== PHF2, Uncharacterized protein, Gallus gallus [A0A1D5PZS1] ==

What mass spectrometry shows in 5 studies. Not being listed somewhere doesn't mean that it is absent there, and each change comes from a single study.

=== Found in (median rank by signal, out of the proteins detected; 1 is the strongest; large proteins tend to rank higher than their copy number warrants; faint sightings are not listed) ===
* chondrogenic micromass culture	no. 2800 of 5900 (1 study)
* bursa of Fabricius (Gallus gallus with Reticuloendotheliosis virus)	no. 3000 of 5600 (1 study)
* DT40 cells	no. 3600 of 6100 (1 study)

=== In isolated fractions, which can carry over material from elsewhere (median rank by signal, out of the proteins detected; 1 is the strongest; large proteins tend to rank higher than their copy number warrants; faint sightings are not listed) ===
* DT40 cells, chromatin	no. 1100 of 4200 (1 study)

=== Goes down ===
* day 15 vs day 1 of chondrogenic culture — chondrogenic micromass cultures from chicken embryonic limb bud chondroprogenitor cells — 2.3-fold (n=3)
* day 6 vs day 1 of chondrogenic culture — chondrogenic micromass cultures from chicken embryonic limb bud chondroprogenitor cells — 2.1-fold (n=3)

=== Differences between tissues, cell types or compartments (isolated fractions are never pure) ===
* migrasomes (collagen) vs cell body — Gallus gallus embryo cells — 1.8-fold lower (n=3)
* migrasomes (trypsin) vs cell body — Gallus gallus embryo cells — 1.6-fold lower (n=2)